Title: Homo sapiens EHD4 (EH domain-containing protein 4) (entries 1 to 279 of 1116)

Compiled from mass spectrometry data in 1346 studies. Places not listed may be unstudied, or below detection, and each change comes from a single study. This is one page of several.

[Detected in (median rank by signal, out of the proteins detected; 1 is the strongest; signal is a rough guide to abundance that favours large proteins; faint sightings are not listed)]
cultured breast cell line; rank 140 of 6900 (1 study)
dermal lymphatic endothelial cells; rank 180 of 4600 (1 study)
HFFF-TERT fibroblasts (Homo sapiens with human cytomegalovirus); rank 230 of 5800 (1 study)
HFFF2 cells; rank 260 of 6700 (1 study)
pleura; rank 240 of 5500 (1 study)
endothelial cells; rank 240 of 4300 (1 study)
glioma stem cells; rank 300 of 7000 (3 studies, 260 to 2300)
blood outgrowth endothelial cells; rank 360 of 8300 (1 study)
brain microvascular endothelial cells; rank 270 of 4900 (5 studies, 260 to 310)
internal thoracic artery endothelial cells; rank 220 of 3000 (1 study)
placental villi (Homo sapiens with Zika virus); rank 240 of 3200 (1 study)
mural thrombus; rank 180 of 1700 (1 study)
placental villi; rank 240 of 3200 (1 study)
nasal mucosa; rank 270 of 4000 (1 study)
aortic endothelial cells; rank 340 of 6100 (2 studies, 230 to 450)
RD cells (Homo sapiens with Enterovirus A71); rank 220 of 2600 (1 study)
cardiac endothelial cells; rank 420 of 8400 (1 study)
mature monocyte-derived dendritic cells; rank 280 of 3800 (1 study)
HFFF2 cells (Homo sapiens with Human betaherpesvirus 5); rank 380 of 6800 (1 study)
endothelial colony forming cells; rank 420 of 8300 (1 study)
stem cell-derived cardiomyocyte aggregates; rank 290 of 4000 (1 study)
intrahepatic cholangiocarcinoma cell lines; rank 240 of 2700 (1 study)
luminal progenitor cells; rank 370 of 5800 (1 study)
lung microvascular endothelial cells; rank 330 of 4600 (1 study)
placenta barrier model; rank 410 of 7000 (1 study)
KM12L4a cells; rank 370 of 5600 (1 study)
H1792 cells; rank 270 of 2900 (1 study)
kidney endothelial cells; rank 460 of 8500 (1 study)
bone marrow stromal stem cells; rank 300 of 3700 (1 study)
liver sinusoidal endothelial cells; rank 420 of 6800 (1 study)
right atrium; rank 370 of 5200 (2 studies, 350 to 380)
left ventricle; rank 380 of 5600 (4 studies, 350 to 580)
lung endothelial cells; rank 480 of 8500 (1 study)
skin-derived mast cells; rank 340 of 4100 (1 study)
mature monocyte-derived dendritic cells (Homo sapiens with human herpesvirus 2); rank 330 of 3800 (1 study)
alveoli; rank 200 of 1400 (1 study)
brain endothelial cells; rank 500 of 8500 (1 study)
fibroblasts (Homo sapiens with Murine respirovirus); rank 460 of 7300 (1 study)
SNU-C5 cells (Homo sapiens with Escherichia coli); rank 520 of 9100 (1 study)
EA.hy926 cells; rank 490 of 7900 (2 studies, 360 to 620)
1BR3-hTERT cells; rank 480 of 7400 (1 study)
liver endothelial cells; rank 520 of 8400 (1 study)
HFE145 cells; rank 280 of 2400 (1 study)
ABC-1 cells; rank 340 of 3300 (1 study)
left atrium; rank 430 of 5300 (1 study)
hCMEC/D3 cells; rank 440 of 5500 (2 studies, 280 to 600)
monocyte-derived mature dendritic cells; rank 370 of 3900 (1 study)
thoracic aorta; rank 500 of 6800 (1 study)
SNU-C5 cells; rank 540 of 8000 (1 study)
intervertebral disc (Homo sapiens with Mycobacterium tuberculosis); rank 220 of 1400 (1 study)
kidney tubules; rank 430 of 5000 (1 study)
HUVEC; rank 470 of 6000 (7 studies, 160 to 630)
mature monocyte-derived dendritic cells (Homo sapiens with human herpesvirus 1); rank 380 of 3800 (1 study)
kidney tubulointerstitium; rank 510 of 6800 (1 study)
intervertebral disc; rank 230 of 1400 (1 study)
SW1990 cells; rank 520 of 7000 (1 study)
left atrial appendage; rank 290 of 2200 (1 study)
thyroid gland; rank 400 of 4000 (3 studies, 350 to 590)
umbilical vein endothelial cells; rank 400 of 4100 (6 studies, 210 to 740)
ES-2 cells; rank 450 of 4800 (1 study)
monocyte-derived mature dendritic cells (Homo sapiens with Human alphaherpesvirus 2); rank 410 of 3900 (1 study)
macrophages; rank 400 of 3600 (2 studies, 350 to 460)
THP-1 macrophages (Homo sapiens with Vaccinia virus); rank 570 of 7200 (1 study)
1321N1 cells; rank 710 of 11000 (1 study)
monocyte-derived mature dendritic cells (Homo sapiens with Human alphaherpesvirus 1); rank 430 of 3900 (1 study)
glomerulus; rank 280 of 1600 (6 studies, 180 to 400)
exocrine pancreas; rank 520 of 5800 (2 studies, 410 to 630)
iPSC-derived macrophages; rank 460 of 4500 (4 studies, 310 to 910)
GAMG cells; rank 580 of 7000 (2 studies, 490 to 660)
heart left ventricle; rank 390 of 3100 (5 studies, 260 to 880)
A375R cells; rank 520 of 5600 (1 study)
PSN1 cells; rank 660 of 8900 (1 study)
heart; rank 370 of 2800 (5 studies, 230 to 990)
LS1034 cells; rank 630 of 7900 (1 study)
pancreatic islets; rank 490 of 4700 (3 studies, 420 to 680)
lymphoblastoid cells; rank 430 of 3600 (2 studies, 390 to 470)
B cells; rank 400 of 2900 (3 studies, 180 to 2700)
iPSC-derived midbrain progenitor cells; rank 600 of 6700 (1 study)
glomeruli; rank 300 of 1600 (3 studies, 240 to 430)
lung adenocarcinoma cells; rank 640 of 7100 (2 studies, 400 to 870)
mitral valve; rank 410 of 3000 (1 study)
infrarenal aorta; rank 370 of 2300 (1 study)
dermis; rank 380 of 2500 (2 studies, 370 to 390)
kidney cortex; rank 520 of 4600 (2 studies, 470 to 570)
kidney tubular epithelial cells; rank 740 of 9200 (1 study)
fibroblasts (Homo sapiens with human cytomegalovirus); rank 630 of 6600 (1 study)
subcutaneous adipose tissue; rank 440 of 3100 (4 studies, 56 to 570)
OCI-Ly1 cells; rank 710 of 7900 (1 study)
HFFF-TERT fibroblasts; rank 670 of 6900 (2 studies, 500 to 840)
RCC4 cells; rank 650 of 6300 (1 study)
urothelial cells (Homo sapiens with BK polyomavirus); rank 710 of 7500 (1 study)
urothelial cells; rank 710 of 7500 (1 study)
VM-Cub-1 cells; rank 400 of 2400 (1 study)
SKOV3-IP1 cells; rank 660 of 6300 (1 study)
ECRF24 cells; rank 480 of 3300 (1 study)
left ventricle myocardium; rank 430 of 2700 (3 studies, 280 to 460)
SaOS-2 cells; rank 620 of 5400 (2 studies, 570 to 670)
pheochromocytoma cells; rank 510 of 3600 (1 study)
A431/CCKBR cells; rank 500 of 3500 (1 study)
HFFF-TERT fibroblasts (Homo sapiens with Vaccinia virus); rank 710 of 6900 (2 studies, 550 to 880)
iPSC-derived microglia; rank 590 of 4800 (4 studies, 280 to 1400)
thyroid; rank 380 of 1900 (3 studies, 330 to 430)
MEL202 R625G-DEG cells; rank 770 of 7900 (1 study)
bronchial epithelial cells (Homo sapiens with Severe acute respiratory syndrome coronavirus 2); rank 630 of 5400 (1 study)
RPTEC/TERT1 cells; rank 500 of 3300 (2 studies, 460 to 540)
HaCaT cells (Homo sapiens with Human alphaherpesvirus 1); rank 660 of 5800 (1 study)
paraganglioma; rank 510 of 3500 (1 study)
DKFZ-BT40 cells; rank 650 of 5600 (1 study)
IGROV1 cells; rank 630 of 5200 (1 study)
monocyte-derived macrophages; rank 550 of 3900 (10 studies, middle half 340 to 720)
THP-1 cells (Homo sapiens with Mycobacterium marinum); rank 480 of 3100 (1 study)
epithelium overlying fibroblastic foci; rank 440 of 2500 (1 study)
coronary artery endothelial cells; rank 560 of 3900 (4 studies, 230 to 780)
carotid atherosclerotic plaque; rank 490 of 3000 (2 studies, 230 to 750)
right atrial appendage; rank 560 of 3900 (1 study)
HT-1080 cells; rank 640 of 5000 (5 studies, 500 to 900)
synovial membrane; rank 770 of 7000 (1 study)
Panc 10.05 cells; rank 680 of 5500 (1 study)
HLE-B3 cells; rank 630 of 4600 (1 study)
PC-3 cells; rank 670 of 5200 (9 studies, middle half 670 to 740)
A375 cells; rank 700 of 5600 (16 studies, middle half 560 to 1100)
OSU-CLL cells; rank 270 of 840 (1 study)
bronchial epithelial cells; rank 570 of 3700 (3 studies, 450 to 860)
microglia; rank 810 of 7200 (1 study)
bronchial epithelial cells (Homo sapiens with Severe acute respiratory syndrome-related coronavirus); rank 700 of 5400 (1 study)
right ventricle myocardium; rank 490 of 2600 (1 study)
low-grade serous ovarian cancer cells; rank 560 of 3400 (1 study)
OE19 cells; rank 550 of 3200 (1 study)
jejunal enteroids; rank 790 of 6700 (1 study)
NIH:OVCAR-3 cells; rank 680 of 4900 (1 study)
SNU-423 cells; rank 790 of 6600 (1 study)
SK-MEL-28 cells; rank 810 of 7000 (2 studies, 450 to 1200)
PNT1A cells; rank 710 of 5300 (1 study)
SD-1 cells; rank 740 of 5700 (1 study)
U251 cells; rank 720 of 5400 (3 studies, 410 to 1500)
lung alveoli; rank 410 of 1700 (1 study)
dermal microvascular endothelial cells; rank 820 of 6700 (2 studies, 170 to 1500)
small airway; rank 520 of 2600 (1 study)
giant cell tumor of bone cells; rank 850 of 7000 (1 study)
podocytes; rank 520 of 2700 (2 studies, 500 to 540)
adipose tissue mast cells; rank 550 of 3000 (1 study)
SK-MEL-147 cells; rank 910 of 8000 (1 study)
cardiac microtissue; rank 590 of 3300 (1 study)
lung; rank 580 of 3200 (10 studies, middle half 400 to 860)
DAOY cells; rank 790 of 5900 (2 studies, 720 to 860)
LS180 cells; rank 1100 of 11000 (1 study)
NP/inner annulus fibrosus; rank 320 of 990 (1 study)
iris; rank 540 of 2800 (1 study)
BJ fibroblasts; rank 520 of 2500 (1 study)
honeycomb cyst airway; rank 620 of 3500 (1 study)
MDA-MB-231-LM2 cells; rank 790 of 5600 (1 study)
trophoblast stem cells; rank 760 of 5200 (2 studies, 420 to 1100)
SCaBER cells; rank 780 of 5400 (1 study)
renal proximal tubular epithelial cells (Homo sapiens with BK polyomavirus); rank 930 of 7500 (1 study)
iPSC-derived cardioids; rank 720 of 4600 (1 study)
monocytes (Homo sapiens with Zika virus); rank 570 of 2800 (1 study)
kidney; rank 580 of 3000 (9 studies, middle half 500 to 800)
low-grade serous ovarian carcinoma cell lines; rank 800 of 5500 (1 study)
monocytes; rank 580 of 2900 (4 studies, 140 to 800)
adipocytes; rank 660 of 3700 (2 studies, 510 to 810)
KM12SM cells; rank 880 of 6700 (1 study)
LX-2 cells; rank 930 of 7300 (2 studies, 820 to 1000)
intestine; rank 560 of 2600 (1 study)
T24 cells; rank 730 of 4400 (4 studies, 640 to 730)
LN-229 cells; rank 490 of 2000 (2 studies, 430 to 550)
renal proximal tubular epithelial cells; rank 960 of 7500 (1 study)
melanoma; rank 950 of 7300 (3 studies, 890 to 1200)
organotypic epidermis; rank 910 of 6700 (1 study)
lung tumor; rank 760 of 4700 (5 studies, 620 to 980)
SK-MEL-2 cells; rank 900 of 6600 (1 study)
LPS141 cells; rank 910 of 6600 (1 study)
fibroblasts; rank 850 of 5700 (6 studies, 460 to 1300)
EGI-1 cells; rank 850 of 5800 (1 study)
OKF6/TERT1 cells; rank 720 of 4100 (1 study)
skin mast cells; rank 610 of 2900 (1 study)
N/TERT keratinocytes; rank 770 of 4700 (1 study)
iPSC-derived endothelial cells; rank 920 of 6700 (1 study)
interventricular septum; rank 830 of 5400 (1 study)
Hep3B2.1-7 cells; rank 920 of 6600 (1 study)
Panc-1 cells; rank 850 of 5600 (8 studies, middle half 730 to 1200)
osteosarcoma cells; rank 950 of 7100 (1 study)
urinary bladder; rank 630 of 3100 (2 studies, 440 to 820)
colon goblet cells; rank 930 of 6800 (1 study)
SUM159PT cells; rank 850 of 5600 (6 studies, 550 to 950)
foreskin fibroblasts; rank 800 of 4900 (2 studies, 700 to 900)
SK-OV-3 cells; rank 710 of 3900 (5 studies, 340 to 790)
tumor; rank 900 of 6200 (1 study)
MKN45 cells; rank 570 of 2400 (1 study)
MelJuSo cells; rank 820 of 5000 (2 studies, 680 to 950)
A431 cells; rank 910 of 6200 (4 studies, 610 to 1500)
glioblastoma stem cells; rank 630 of 2900 (2 studies, 340 to 920)
femoral artery; rank 700 of 3600 (1 study)
urothelial tumoroids; rank 720 of 3800 (1 study)
nucleus pulposus; rank 340 of 830 (1 study)
92-1 cells; rank 640 of 2900 (1 study)
HEK293A cells; rank 780 of 4400 (1 study)
BJ-5ta cells; rank 950 of 6400 (1 study)
colon organoids; rank 870 of 5400 (2 studies, 690 to 1100)
outer annulus fibrosus; rank 460 of 1500 (1 study)
oral squamous cell carcinoma; rank 810 of 4600 (1 study)
jejunal mucosa; rank 960 of 6400 (1 study)
breast; rank 570 of 2300 (6 studies, 360 to 850)
ileum; rank 720 of 3500 (1 study)
mammary gland; rank 370 of 950 (1 study)
Burkitt lymphoma tumor; rank 850 of 4900 (1 study)
JJN-3 cells; rank 1100 of 8400 (1 study)
breast tumor; rank 780 of 4100 (7 studies, 680 to 2100)
SW480 cells; rank 1000 of 6700 (8 studies, middle half 880 to 1300)
myocardium; rank 660 of 2800 (1 study)
LM2 cells; rank 1100 of 7400 (1 study)
sonicate fluid; rank 650 of 2700 (1 study)
lung airway cells; rank 480 of 1500 (1 study)
stratum corneum; rank 740 of 3500 (1 study)
BT40 cells; rank 850 of 4600 (1 study)
PEO1 cells; rank 990 of 6300 (1 study)
NCI-H1650 cells; rank 730 of 3300 (1 study)
CD4+ CAR-T cells; rank 900 of 5100 (1 study)
retinal pigment epithelium; rank 1100 of 7100 (1 study)
bone marrow mesenchymal stem cells; rank 800 of 4000 (3 studies, 720 to 860)
SU.86.86 cells; rank 1100 of 7900 (1 study)
cholangiocytes; rank 1100 of 7500 (1 study)
trigeminal ganglion; rank 610 of 2300 (1 study)
pancreatic tumor; rank 920 of 5100 (4 studies, 640 to 1400)
KMS-34 cells; rank 880 of 4700 (1 study)
HFF-1 cells (Homo sapiens with Human betaherpesvirus 5); rank 920 of 5100 (1 study)
CaOV3 cells; rank 920 of 5000 (1 study)
BLM cells; rank 1100 of 7700 (1 study)
RD cells; rank 1100 of 7700 (2 studies, 740 to 1600)
HT-29 cells; rank 1100 of 7100 (6 studies, 750 to 1700)
peripheral blood mononuclear cells; rank 1000 of 5900 (5 studies, 220 to 1500)
PC-3 and PC-3M cells; rank 680 of 2600 (1 study)
ovarian tumor; rank 1100 of 7300 (3 studies, 830 to 1200)
ovarian carcinoma; rank 880 of 4400 (1 study)
fibroblastic foci; rank 590 of 2000 (2 studies, 440 to 740)
colorectal cancer organoids; rank 1100 of 6300 (2 studies, 500 to 1600)
NALM-6 cells; rank 1200 of 8100 (1 study)
skin; rank 750 of 3200 (10 studies, middle half 700 to 850)
ovarian clear cell carcinoma cells; rank 1000 of 6100 (1 study)
visceral adipose tissue; rank 630 of 2300 (3 studies, 420 to 1000)
olfactory neuroepithelial cells; rank 730 of 2900 (1 study)
H441 cells; rank 1200 of 7600 (3 studies, 1100 to 1200)
MD55A3 cells; rank 1200 of 7700 (1 study)
inner annulus fibrosus; rank 420 of 970 (1 study)
lentoid bodies; rank 1300 of 8700 (1 study)
OVCAR-8 cells; rank 1100 of 6300 (2 studies)
mature scar; rank 510 of 1400 (1 study)
A549 cells (Homo sapiens with Simian adenovirus Y25 with Severe acute respiratory syndrome coronavirus 2); rank 1100 of 6400 (1 study)
HCCLM3 cells; rank 1000 of 5800 (1 study)
skin fibroblasts; rank 870 of 4100 (9 studies, middle half 820 to 1100)
A-498 cells; rank 1000 of 5300 (2 studies, 960 to 1000)
CD8+ CAR-T cells; rank 1100 of 6400 (1 study)
DKFZ-BT66 cells; rank 1000 of 5700 (1 study)
Caco-2 cells (Homo sapiens with Severe acute respiratory syndrome coronavirus 2); rank 980 of 5100 (4 studies, 960 to 1000)
urothelial tumor cells; rank 840 of 3700 (1 study)
circulating osteoprogenitor cells; rank 730 of 2900 (1 study)
cardiac organoids; rank 970 of 5000 (2 studies, 920 to 1000)
MFM223 and MDA-MB-231 cells; rank 1200 of 6900 (1 study)
pancreatic cancer cell lines; rank 820 of 3500 (1 study)
pancreas; rank 830 of 3600 (6 studies, 280 to 1900)
AC16 cells (Homo sapiens with Severe acute respiratory syndrome coronavirus 2); rank 920 of 4400 (1 study)
KM12C cells; rank 1100 of 6800 (1 study)
cervical squamous cell carcinoma cells; rank 1100 of 6300 (1 study)
Caki-1 cells; rank 730 of 2800 (2 studies, 690 to 780)
cancer-associated fibroblasts; rank 1100 of 6700 (2 studies, 1100 to 1200)
RT-112 cells; rank 710 of 2600 (2 studies, 390 to 1000)
HMC3 cells; rank 1300 of 8100 (2 studies, 810 to 1700)
DU145 cells; rank 1100 of 6200 (2 studies, 960 to 1300)
JHOC-5 cells; rank 1200 of 6900 (2 studies, 1000 to 1300)
proximal tubular epithelial cells; rank 1100 of 6400 (1 study)
SK-HEP-1 cells; rank 850 of 3600 (1 study)
HCT116 cells; rank 1000 of 5300 (33 studies, middle half 830 to 1300)
HK-2 cells (Homo sapiens with Severe acute respiratory syndrome coronavirus 2); rank 930 of 4300 (1 study)
pancreatic ductal adenocarcinoma cells; rank 540 of 1400 (1 study)
colorectal adenoma; rank 1000 of 5200 (2 studies, 890 to 1200)
pancreatic neuroendocrine neoplasm; rank 1200 of 7000 (1 study)
AGS cells; rank 1000 of 5300 (3 studies, 760 to 1100)
MDA-MB-231 cells; rank 980 of 4700 (35 studies, middle half 800 to 1300)
vestibular schwannoma; rank 330 of 530 (1 study)
colon; rank 950 of 4300 (8 studies, middle half 760 to 1200)